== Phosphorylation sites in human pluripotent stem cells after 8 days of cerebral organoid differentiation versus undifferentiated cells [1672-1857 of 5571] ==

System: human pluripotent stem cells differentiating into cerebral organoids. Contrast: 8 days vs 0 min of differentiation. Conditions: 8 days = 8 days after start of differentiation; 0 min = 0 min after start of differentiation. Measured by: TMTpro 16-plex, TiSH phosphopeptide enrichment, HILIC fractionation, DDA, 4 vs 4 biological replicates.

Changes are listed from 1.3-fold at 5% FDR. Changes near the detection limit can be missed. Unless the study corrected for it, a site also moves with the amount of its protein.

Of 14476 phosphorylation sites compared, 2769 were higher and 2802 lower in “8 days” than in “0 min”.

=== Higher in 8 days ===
GPRIN2 S266 (G protein-regulated inducer of neurite outgrowth 2) [O60269]: 2.1x, 2/2 agree, q=0.009; TTC28 S2104 (Tetratricopeptide repeat protein 28) [Q96AY4]: 2.1x, 2/2 agree, q=0.008; IQSEC1 S180 (IQ motif and SEC7 domain-containing protein 1) [Q6DN90]: 2.1x, 2/2 agree, q=0.005; TCF20 S1259 (Transcription factor 20) [Q9UGU0]: 2.1x, 4/4 agree, q=0.001; ZFP91-CNTF S83 (E3 ubiquitin-protein ligase ZFP91) [A0A0A6YYC7]: 2.1x, 4/4 agree, q=0.0004; PDCD4 T93 (Programmed cell death protein 4) [Q53EL6]: 2.1x, 4/4 agree, q=0.0006; SIPA1L2 T195 (Signal-induced proliferation-associated 1-like protein 2) [Q9P2F8]: 2.1x, 2/2 agree, q=0.01; WWC3 S1051 (Protein WWC3) [Q9ULE0]: 2.1x, 4/4 agree, q=0.0008; RBMX S249 (RNA-binding motif protein, X chromosome) [P38159]: 2.1x, 4/4 agree, q=0.0005; MAP1B T1853 (Microtubule-associated protein 1B) [P46821]: 2.1x, 4/4 agree, q=0.009; NRBP1 T431 (Nuclear receptor-binding protein) [Q9UHY1]: 2.1x, 4/4 agree, q=0.002; LDB1 S410 (LIM domain-binding protein 1) [Q86U70]: 2.1x, 3/3 agree, q=0.004; PBX2 S395 (Pre-B-cell leukemia transcription factor 2) [P40425]: 2.1x, 3/3 agree, q=0.005; AFF4 S814 (AF4/FMR2 family member 4) [Q9UHB7]: 2.1x, 4/4 agree, q=0.0005; MID1 S92 (E3 ubiquitin-protein ligase Midline-1) [O15344]: 2.1x, 2/2 agree, q=0.01; MYCBP2 S2869 (E3 ubiquitin-protein ligase MYCBP2) [O75592]: 2.1x, 2/2 agree, q=0.006; RTF1 S79 (RNA polymerase-associated protein RTF1 homolog) [Q92541]: 2.1x, 2/2 agree, q=0.006; EPB41 S191 (Protein 4.1) [P11171]: 2.1x, 3/3 agree, q=0.002; EIF4G1 S1238 (Eukaryotic translation initiation factor 4 gamma 1) [Q04637]: 2.1x, 4/4 agree, q=0.0005; NES S790 (Nestin) [P48681]: 2.1x, 2/2 agree, q=0.005; CCDC167 S42 (Coiled-coil domain-containing protein 167) [Q9P0B6]: 2.1x, 4/4 agree, q=0.004.
FAM171A1 S460 (Protein FAM171A1) [Q5VUB5]: 2.1x, 4/4 agree, q=0.0005; FYTTD1 S23 (UAP56-interacting factor) [Q96QD9]: 2.1x, 4/4 agree, q=0.002; S1PR2 S333 (Sphingosine 1-phosphate receptor 2) [O95136]: 2.1x, 4/4 agree, q=0.0005; MAP1B S1262 (Microtubule-associated protein 1B) [P46821]: 2.1x, 4/4 agree, q=0.001; TRAK1 S719 (Trafficking kinesin-binding protein 1) [Q9UPV9]: 2.1x, 3/3 agree, q=0.02; SMARCC2 T340 (SWI/SNF complex subunit SMARCC2) [Q8TAQ2]: 2.1x, 3/3 agree, q=0.002; PBX2 S330 (Pre-B-cell leukemia transcription factor 2) [P40425]: 2.1x, 3/3 agree, q=0.003; SETD5 S591 (SET domain-containing protein 5) [Q9C0A6]: 2.1x, 2/2 agree, q=0.006; SH3BP5L S378 (SH3 domain-binding protein 5-like) [Q7L8J4]: 2.1x, 4/4 agree, q=0.001; SAFB2 S513 (Scaffold attachment factor B2) [Q14151]: 2x, 2/2 agree, q=0.005; SLK S655 (STE20-like serine/threonine-protein kinase) [Q9H2G2]: 2x, 3/3 agree, q=0.04; ZNF316 S112 (Zinc finger protein 316) [A6NFI3]: 2x, 4/4 agree, q=0.0004; KIAA1217 S121 (Sickle tail protein homolog) [Q5T5P2]: 2x, 2/2 agree, q=0.02; FYTTD1 S118 (UAP56-interacting factor) [Q96QD9]: 2x, 3/3 agree, q=0.001; SYNE2 T6365 (Nesprin-2) [Q8WXH0]: 2x, 4/4 agree, q=0.0007; MAP1B S1625 (Microtubule-associated protein 1B) [P46821]: 2x, 2/2 agree, q=0.006; FARP1 S889 (FERM, RhoGEF and pleckstrin domain-containing protein 1) [Q9Y4F1]: 2x, 4/4 agree, q=0.002; RB1CC1 S266 (RB1-inducible coiled-coil protein 1) [Q8TDY2]: 2x, 3/3 agree, q=0.004; IRS4 S439 (Insulin receptor substrate 4) [O14654]: 2x, 2/2 agree, q=0.008; CHAMP1 S284 (Chromosome alignment-maintaining phosphoprotein 1) [Q96JM3]: 2x, 4/4 agree, q=0.005; PODXL2 S596 (Podocalyxin-like protein 2) [Q9NZ53]: 2x, 4/4 agree, q=0.002.
TLE4 T334 (Transducin-like enhancer protein 4) [Q04727]: 2x, 3/3 agree, q=0.002; BCL9 S857 (B-cell CLL/lymphoma 9 protein) [O00512]: 2x, 4/4 agree, q=0.0007; AKAP13 S1876 (A-kinase anchor protein 13) [Q12802]: 2x, 4/4 agree, q=0.002; AKAP12 S612 (A-kinase anchor protein 12) [Q02952]: 2x, 4/4 agree, q=0.004; HTATSF1 S702 (17S U2 SnRNP complex component HTATSF1) [O43719]: 2x, 4/4 agree, q=0.0004; CADM1 S404 (Cell adhesion molecule 1) [A0A087X1W8]: 2x, 2/2 agree, q=0.006; MAP1B S1322 (Microtubule-associated protein 1B) [P46821]: 2x, 3/3 agree, q=0.009; LIMA1 S15 (LIM domain and actin-binding protein 1) [Q9UHB6]: 2x, 3/3 agree, q=0.004; ELP1 S471 (Elongator complex protein 1) [O95163]: 2x, 3/3 agree, q=0.002; MAP3K2 S153 (Mitogen-activated protein kinase kinase kinase 2) [Q9Y2U5]: 2x, 3/3 agree, q=0.007; DENND2A S365 (DENN domain-containing protein 2A) [Q9ULE3]: 2x, 2/2 agree, q=0.01; GRIP1 T972 (Glutamate receptor-interacting protein 1) [Q9Y3R0]: 2x, 4/4 agree, q=0.003; SLC39A6 S478 (Zinc transporter ZIP6) [Q13433]: 2x, 4/4 agree, q=0.0005; RFX3 S664 (Transcription factor RFX3) [P48380]: 2x, 3/3 agree, q=0.01; RSBN1 S91 (Round spermatid basic protein 1) [Q5VWQ0]: 2x, 4/4 agree, q=0.003; EIF4ENIF1 S78 (Eukaryotic translation initiation factor 4E transporter) [Q9NRA8]: 2x, 2/2 agree, q=0.03; MAPK6 T194 (Mitogen-activated protein kinase 6) [Q16659]: 2x, 2/2 agree, q=0.04; PLEKHF2 S226 (Pleckstrin homology domain-containing family F member 2) [Q9H8W4]: 2x, 4/4 agree, q=0.001; TSC2 S939 (Tuberin) [P49815]: 2x, 4/4 agree, q=0.0003; HNRNPUL2 S228 (Heterogeneous nuclear ribonucleoprotein U-like protein 2) [Q1KMD3]: 2x, 4/4 agree, q=0.0004; LBR S67 (Delta(14)-sterol reductase LBR) [Q14739]: 2x, 2/2 agree, q=0.01.
H1-4 S55 (Histone H1.4) [P10412]: 2x, 2/2 agree, q=0.007; ASXH1 S503 (Putative Polycomb group protein ASXL1) [A0A494C1R1]: 2x, 4/4 agree, q=0.0003; PEAK1 T1165 (Inactive tyrosine-protein kinase PEAK1) [Q9H792]: 2x, 3/3 agree, q=0.01; CCNL1 S478 (Cyclin-L1) [Q9UK58]: 2x, 2/2 agree, q=0.008; FAM171B S794 (Protein FAM171B) [Q6P995]: 2x, 2/2 agree, q=0.007; EPB41L3 S460 (Band 4.1-like protein 3) [Q9Y2J2]: 2x, 3/3 agree, q=0.02; PPP1R18 S145 (Phostensin) [Q6NYC8]: 2x, 4/4 agree, q=0.0007; AKAP13 T2467 (A-kinase anchor protein 13) [Q12802]: 2x, 4/4 agree, q=0.003; NCK1 S85 (SH2/SH3 adapter protein NCK1) [P16333]: 2x, 4/4 agree, q=0.001; WRNIP1 S75 (ATPase WRNIP1) [Q96S55]: 2x, 4/4 agree, q=0.003; IRS4 S427 (Insulin receptor substrate 4) [O14654]: 2x, 4/4 agree, q=0.0009; BAIAP2 T340 (BAR/IMD domain-containing adapter protein 2) [Q9UQB8]: 2x, 4/4 agree, q=0.0003; CCP110 S372 (Centriolar coiled-coil protein of 110 kDa) [O43303]: 2x, 3/3 agree, q=0.001; ZNF148 S784 (Zinc finger protein 148) [Q9UQR1]: 2x, 3/3 agree, q=0.002; IRF2BP2 S360 (Interferon regulatory factor 2-binding protein 2) [Q7Z5L9]: 2x, 4/4 agree, q=0.0003; ZNF711 T221 (Zinc finger protein 711) [Q9Y462]: 2x, 4/4 agree, q=0.0008; LMNB2 S421 (Lamin-B2) [Q03252]: 2x, 3/3 agree, q=0.004; MAP1B S2271 (Microtubule-associated protein 1B) [P46821]: 2x, 4/4 agree, q=0.0005; SUFU S346 (Suppressor of fused homolog) [Q9UMX1]: 2x, 4/4 agree, q=0.0007; APC S2260 (Adenomatous polyposis coli protein) [P25054]: 2x, 4/4 agree, q=0.005; HMBS S2 (Porphobilinogen deaminase) [P08397]: 2x, 3/3 agree, q=0.003.
CLEC16A S863 (Protein CLEC16A) [Q2KHT3]: 2x, 4/4 agree, q=0.004; PAWR S259 (PRKC apoptosis WT1 regulator protein) [Q96IZ0]: 2x, 2/2 agree, q=0.02; PHF2 S474 (Lysine-specific demethylase PHF2) [O75151]: 2x, 4/4 agree, q=0.001; CHD4 S1531 (Chromodomain-helicase-DNA-binding protein 4) [Q14839]: 2x, 4/4 agree, q=0.0007; PHACTR4 S177 (Phosphatase and actin regulator 4) [Q8IZ21]: 2x, 2/2 agree, q=0.006; VCL S290 (Vinculin) [P18206]: 2x, 3/3 agree, q=0.003; ATAD2 S61 (ATPase family AAA domain-containing protein 2) [Q6PL18]: 2x, 3/3 agree, q=0.003; PHACTR4 S628 (Phosphatase and actin regulator 4) [Q8IZ21]: 2x, 4/4 agree, q=0.003; PTPRA S189 (Receptor-type tyrosine-protein phosphatase alpha) [P18433]: 2x, 4/4 agree, q=0.0007.

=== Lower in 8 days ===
SALL1 S593 (Sal-like protein 1) [Q9NSC2]: 1.9x, 4/4 agree, q=0.02; BUB1B S670 (Mitotic checkpoint serine/threonine-protein kinase BUB1 beta) [O60566]: 1.9x, 4/4 agree, q=0.001; NCOR2 S2203 (Nuclear receptor corepressor 2) [Q9Y618]: 1.9x, 4/4 agree, q=0.003; SRRM2 S1600 (Serine/arginine repetitive matrix protein 2) [Q9UQ35]: 1.9x, 2/2 agree, q=0.03; MAGI1 S1361 (Membrane-associated guanylate kinase, WW and PDZ domain-containing protein 1) [Q96QZ7]: 1.9x, 4/4 agree, q=0.0007; NAV2 S1036 (Neuron navigator 2) [A0A0A0MTL4]: 1.9x, 4/4 agree, q=0.001; IRS2 S1181 (Insulin receptor substrate 2) [Q9Y4H2]: 1.9x, 2/2 agree, q=0.03; SERBP1 S234 (SERPINE1 mRNA-binding protein 1) [Q8NC51]: 1.9x, 4/4 agree, q=0.0009; KRT8 S39 (Keratin, type II cytoskeletal 8) [P05787]: 1.9x, 4/4 agree, q=0.008; NCOR2 S956 (Nuclear receptor corepressor 2) [Q9Y618]: 1.9x, 4/4 agree, q=0.005; XKR8 S391 (XK-related protein 8) [Q9H6D3]: 1.9x, 3/3 agree, q=0.01; AKAP12 S1691 (A-kinase anchor protein 12) [Q02952]: 1.9x, 2/2 agree, q=0.007; SON S1952 (Protein SON) [P18583]: 1.9x, 4/4 agree, q=0.004; LARP1 S766 (La-related protein 1) [Q6PKG0]: 1.9x, 4/4 agree, q=0.0005; BUB1B S543 (Mitotic checkpoint serine/threonine-protein kinase BUB1 beta) [O60566]: 1.9x, 4/4 agree, q=0.001; CARMIL2 S1246 (Capping protein, Arp2/3 and myosin-I linker protein 2) [Q6F5E8]: 1.8x, 3/3 agree, q=0.003; SALL1 S961 (Sal-like protein 1) [Q9NSC2]: 1.8x, 2/2 agree, q=0.02; HTATSF1 S407 (17S U2 SnRNP complex component HTATSF1) [O43719]: 1.8x, 4/4 agree, q=0.006; CEP170 T760 (Centrosomal protein of 170 kDa) [Q5SW79]: 1.8x, 2/2 agree, q=0.01; UTP11 S241 (Probable U3 small nucleolar RNA-associated protein 11) [Q9Y3A2]: 1.8x, 4/4 agree, q=0.001; TMX2 S288 (Thioredoxin-related transmembrane protein 2) [Q9Y320]: 1.8x, 4/4 agree, q=0.02; TMX2 T210 (Thioredoxin-related transmembrane protein 2) [Q9Y320]: 1.8x, 4/4 agree, q=0.006; POLA1 T219 (DNA polymerase) [P09884]: 1.8x, 3/3 agree, q=0.005; BPTF S2682 (Nucleosome-remodeling factor subunit BPTF) [Q12830]: 1.8x, 3/3 agree, q=0.01; LUC7L3 S333 (Luc7-like protein 3) [O95232]: 1.8x, 2/2 agree, q=0.01.
PALM2AKAP2 T1011 (PALM2-AKAP2 fusion protein) [Q9Y2D5]: 1.8x, 2/2 agree, q=0.01; MYBBP1A S1186 (Myb-binding protein 1A) [Q9BQG0]: 1.8x, 2/2 agree, q=0.01; PRAG1 S696 (Inactive tyrosine-protein kinase PRAG1) [Q86YV5]: 1.8x, 4/4 agree, q=0.001; ARHGEF16 S185 (Rho guanine nucleotide exchange factor 16) [Q5VV41]: 1.8x, 3/3 agree, q=0.01; LIMA1 S362 (LIM domain and actin-binding protein 1) [Q9UHB6]: 1.8x, 3/3 agree, q=0.02; MIS18BP1 S299 (Mis18-binding protein 1) [Q6P0N0]: 1.8x, 3/3 agree, q=0.02; ERBB2 T1240 (Receptor tyrosine-protein kinase erbB-2) [P04626]: 1.8x, 2/2 agree, q=0.04; RAD18 S322 (E3 ubiquitin-protein ligase RAD18) [Q9NS91]: 1.8x, 4/4 agree, q=0.01; L1TD1 S797 (LINE-1 type transposase domain-containing protein 1) [Q5T7N2]: 1.8x, 2/2 agree, q=0.02; HMGA1 T53 (High mobility group protein HMG-I/HMG-Y) [P17096]: 1.8x, 4/4 agree, q=0.0006; PTDSS1 S454 (Phosphatidylserine synthase 1) [P48651]: 1.8x, 3/3 agree, q=0.006; FGFR1 Y653 (Fibroblast growth factor receptor 1) [P11362]: 1.8x, 2/2 agree, q=0.03; SORBS2 S166 (Sorbin and SH3 domain-containing protein 2) [O94875]: 1.8x, 4/4 agree, q=0.0009; TTF1 S64 (Transcription termination factor 1) [Q15361]: 1.8x, 4/4 agree, q=0.003; CARMIL1 S1094 (F-actin-uncapping protein LRRC16A) [Q5VZK9]: 1.8x, 4/4 agree, q=0.0007; TXLNG S97 (Gamma-taxilin) [Q9NUQ3]: 1.8x, 3/3 agree, q=0.03; RPS6KB2 S417 (Ribosomal protein S6 kinase beta-2) [Q9UBS0]: 1.8x, 2/2 agree, q=0.01; CNKSR2 S908 (Connector enhancer of kinase suppressor of ras 2) [Q8WXI2]: 1.8x, 4/4 agree, q=0.01; PAICS S27 (Bifunctional phosphoribosylaminoimidazole carboxylase/phosphoribosylaminoimidazole succinocarboxamide synthetase) [P22234]: 1.8x, 4/4 agree, q=0.0009; RBM6 S263 (RNA-binding protein 6) [P78332]: 1.8x, 4/4 agree, q=0.0007; CDC27 S387 (Cell division cycle protein 27 homolog) [P30260]: 1.8x, 2/2 agree, q=0.01; UHRF2 S95 (E3 ubiquitin-protein ligase UHRF2) [Q96PU4]: 1.8x, 3/3 agree, q=0.009; WEE1 S139 (Wee1-like protein kinase) [P30291]: 1.8x, 4/4 agree, q=0.002; LIN28B S105 (Protein lin-28 homolog B) [Q6ZN17]: 1.8x, 3/3 agree, q=0.03; KNOP1 S238 (Lysine-rich nucleolar protein 1) [Q1ED39]: 1.8x, 4/4 agree, q=0.001.
WDR44 S561 (WD repeat-containing protein 44) [Q5JSH3]: 1.8x, 4/4 agree, q=0.002; DSP S22 (Desmoplakin) [P15924]: 1.8x, 3/3 agree, q=0.009; ZNF592 S460 (Zinc finger protein 592) [Q92610]: 1.8x, 3/3 agree, q=0.007; JMJD1C S761 (Probable JmjC domain-containing histone demethylation protein 2C) [A0A1W2PNZ9]: 1.8x, 4/4 agree, q=0.0004; LRBA S10 (Lipopolysaccharide-responsive and beige-like anchor protein) [P50851]: 1.8x, 4/4 agree, q=0.004; SKA2 S101 (Spindle and kinetochore-associated protein 2) [Q8WVK7]: 1.8x, 4/4 agree, q=0.002; DEPDC1 S471 (DEP domain-containing protein 1A) [Q5TB30]: 1.8x, 2/2 agree, q=0.01; PHC1 S669 (Polyhomeotic-like protein 1) [P78364]: 1.8x, 4/4 agree, q=0.0005; SRRM2 S182 (Serine/arginine repetitive matrix protein 2) [Q9UQ35]: 1.8x, 4/4 agree, q=0.02; DNAAF2 S773 (Protein kintoun) [Q9NVR5]: 1.8x, 4/4 agree, q=0.005; SPAG9 S815 (C-Jun-amino-terminal kinase-interacting protein 4) [O60271]: 1.8x, 3/3 agree, q=0.003; TCOF1 T316 (Treacle protein) [Q13428]: 1.8x, 4/4 agree, q=0.001; ATRX S703 (Transcriptional regulator ATRX) [P46100]: 1.8x, 4/4 agree, q=0.001; MDC1 S998 (Mediator of DNA damage checkpoint protein 1) [Q14676]: 1.8x, 2/2 agree, q=0.01; TCOF1 S1473 (Treacle protein) [Q13428]: 1.8x, 4/4 agree, q=0.002; FBXO28 S344 (F-box only protein 28) [Q9NVF7]: 1.8x, 4/4 agree, q=0.002; RPL12 S38 (Large ribosomal subunit protein uL11) [P30050]: 1.8x, 4/4 agree, q=0.002; RIOK2 S380 (Serine/threonine-protein kinase RIO2) [Q9BVS4]: 1.8x, 4/4 agree, q=0.0005; ANLN S54 (Anillin) [Q9NQW6]: 1.8x, 4/4 agree, q=0.002; SRRM2 S1709 (Serine/arginine repetitive matrix protein 2) [Q9UQ35]: 1.8x, 2/2 agree, q=0.01; TJP2 S130 (Tight junction protein 2) [Q9UDY2]: 1.8x, 4/4 agree, q=0.002; NUP153 T699 (Nuclear pore complex protein Nup153) [P49790]: 1.8x, 4/4 agree, q=0.0007; SURF6 S74 (Surfeit locus protein 6) [O75683]: 1.8x, 3/3 agree, q=0.009; LRBA S1135 (Lipopolysaccharide-responsive and beige-like anchor protein) [P50851]: 1.8x, 2/2 agree, q=0.01; WDR62 S1144 (WD repeat-containing protein 62) [O43379]: 1.8x, 4/4 agree, q=0.0005.
NPM1 S254 (Nucleophosmin) [P06748]: 1.8x, 4/4 agree, q=0.0005; SRRM2 S1712 (Serine/arginine repetitive matrix protein 2) [Q9UQ35]: 1.8x, 4/4 agree, q=0.004; MAP7 S317 (Ensconsin) [Q14244]: 1.8x, 4/4 agree, q=0.002; MELK S356 (Maternal embryonic leucine zipper kinase) [Q14680]: 1.8x, 4/4 agree, q=0.001; ZC3HC1 S410 (Nuclear-interacting partner of ALK) [Q86WB0]: 1.8x, 2/2 agree, q=0.03; DKC1 S21 (H/ACA ribonucleoprotein complex subunit DKC1) [O60832]: 1.8x, 4/4 agree, q=0.0005; SPEN S244 (Msx2-interacting protein) [Q96T58]: 1.8x, 2/2 agree, q=0.01; NUMA1 S1834 (Nuclear mitotic apparatus protein 1) [Q14980]: 1.8x, 3/3 agree, q=0.008; HRC S145 (Sarcoplasmic reticulum histidine-rich calcium-binding protein) [P23327]: 1.8x, 3/3 agree, q=0.008; MYO18A S1970 (Unconventional myosin-XVIIIa) [Q92614]: 1.8x, 4/4 agree, q=0.005; FAN1 S179 (Fanconi-associated nuclease 1) [Q9Y2M0]: 1.8x, 4/4 agree, q=0.0009; RYBP S99 (RING1 and YY1-binding protein) [Q8N488]: 1.8x, 4/4 agree, q=0.001; LAD1 S38 (Ladinin-1) [O00515]: 1.8x, 4/4 agree, q=0.004; TJP3 S164 (Tight junction protein ZO-3) [O95049]: 1.8x, 4/4 agree, q=0.0005; MAP7D3 S461 (MAP7 domain-containing protein 3) [Q8IWC1]: 1.8x, 4/4 agree, q=0.0008; TFE3 S553 (Transcription factor E3) [P19532]: 1.8x, 2/2 agree, q=0.02; NPAT T1270 (Protein NPAT) [Q14207]: 1.8x, 2/2 agree, q=0.02; VCAN S2116 (Versican core protein) [P13611]: 1.8x, 4/4 agree, q=0.001.